Cyclin-dependent kinase 10 (CDK10) in Homo sapiens

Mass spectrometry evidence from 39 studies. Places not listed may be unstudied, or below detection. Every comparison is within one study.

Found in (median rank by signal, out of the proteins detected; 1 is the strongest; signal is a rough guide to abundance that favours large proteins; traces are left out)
medulloblastoma; #2400 of 7200 (1 study)
OPM-2 cells; #3000 of 8100 (1 study)
CD4+ T cells; #3600 of 7700 (1 study)
LP-1 cells; #3800 of 8100 (1 study)
exocrine pancreas parenchyma; #3300 of 5900 (1 study)
MCF7 and T47D cells; #4100 of 7400 (1 study)
SW480 cells; #4600 of 7900 (1 study)
blastocyst; #3900 of 5800 (1 study)
MDA-MB-468 cells; #5600 of 11000 (1 study)
NCI-H1975 cells; #4800 of 7900 (1 study)
SUM159PT cells; #4500 of 6400 (1 study)
LPS141 cells; #5100 of 8200 (1 study)
HEK293 cells; #5300 of 8700 (1 study)
A549 cells (Homo sapiens with Influenza A virus); #5400 of 8600 (1 study)
Huh7 cells; #6200 of 11000 (1 study)
HEK293T cells; #5300 of 7800 (1 study)
LS180 cells; #6300 of 11000 (1 study)
prostate cancer cells; #6000 of 9600 (1 study)
MCF7 cells; #5700 of 8300 (2 studies, 5200 to 6100)
HCT116 cells; #5800 of 8800 (2 studies, 4600 to 7000)
SW620 cells; #5500 of 7900 (1 study)
U2OS cells; #6000 of 9300 (2 studies, 6000 to 6100)
iPSC-derived cardiomyocytes; #6700 of 11000 (1 study)
SH-SY5Y cells; #6400 of 9400 (3 studies, 4600 to 6500)
Merkel cell carcinoma xenograft tumor (Homo sapiens with Mus musculus); #7000 of 11000 (1 study)
SK-MEL-28 cells; #7200 of 11000 (1 study)

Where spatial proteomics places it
nucleus (UniProt gives cytoplasm and cytoskeleton); U2OS cells
nucleus/chromatin (UniProt gives cytoplasm and cytoskeleton); U2OS cells
nucleosol (UniProt gives cytoplasm and cytoskeleton); NCI-H322 cells

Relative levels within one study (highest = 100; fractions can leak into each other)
MCF7 cells 100, K562 cells 71, NCI-H1975 cells 65, LPS141 cells 56, down to SK-MEL-147 cells 25
NOMO-1 cells 100, MOLM-16 cells 56, K562 cells 48

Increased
auxin-induced UPF1 depletion (18 h) vs DMSO — human HCT116 cells with auxin-inducible degron-tagged UPF1 — 1.6-fold (n=5)
A-83-01 vs no inhibitor, both with TGFb — human LX2 hepatic stellate cells — 1.8-fold (n=3)
DOT1L inhibitor plus EZH2 inhibitor vs DMSO — human OCI-Ly8 diffuse large B cell lymphoma cells — 1.7-fold (n=4)

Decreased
CB039 (24 h) vs DMSO — human HCT-116 colon cancer cells — 1.7-fold (n=4)
Torin2 (24 h) vs DMSO — human HMC3 microglial cells — 1.8-fold (n=3)
DMAG-17 (3 days) vs untreated — proliferative early-passage human IMR90 lung fibroblasts — quantified only in untreated (n=3)
day 7 of neuronal induction vs undifferentiated iPSCs — human iPSC-derived cells carrying doxycycline-inducible NGN2, cultured feeder-free — quantified only in iPSC (n=3)
day 7 of neuronal differentiation vs undifferentiated iPSCs — human KOLF2.1J iPSCs differentiated into neurons in culture — 3-fold (n=5)
day 21 of neuronal differentiation vs undifferentiated iPSCs — human KOLF2.1J iPSCs differentiated into neurons in culture — 1.5-fold (n=5)
5 uM brequinar (7 days) vs DMSO — human PaTu-8902 pancreatic cancer cells — 1.4-fold (n=3)
day 8 vs day 0 of neuronal induction, 2D culture — human ReNcell neural stem cells differentiated into neurons — 1.6-fold (n=2)
day 18 vs day 0 of neuronal induction, 2D culture — human ReNcell neural stem cells differentiated into neurons — 1.9-fold (n=2)
day 3 vs day 0 of neuronal induction, 3D culture — human ReNcell neural stem cells differentiated into neurons — 1.5-fold (n=2)
day 8 vs day 0 of neuronal induction, 3D culture — human ReNcell neural stem cells differentiated into neurons — 1.3-fold (n=2)
SW620 vs SW480 cells — human SW620 colorectal adenocarcinoma cells vs human SW480 colorectal adenocarcinoma cells — 2-fold (n=3)
temozolomide for 21 days vs untreated — human U251 glioblastoma cells under continuous temozolomide treatment — 1.7-fold (n=5)

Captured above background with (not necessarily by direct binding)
1 µM XO44 probe vs no probe (DMSO only) — XO44 probe pull-downs from human MV4-11 cells — quantified only in Probe only (n=2)

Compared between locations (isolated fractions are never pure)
nucleus vs cytosol, resting cells — Homo sapiens CD4+ T cells — 3.9-fold higher (n=3)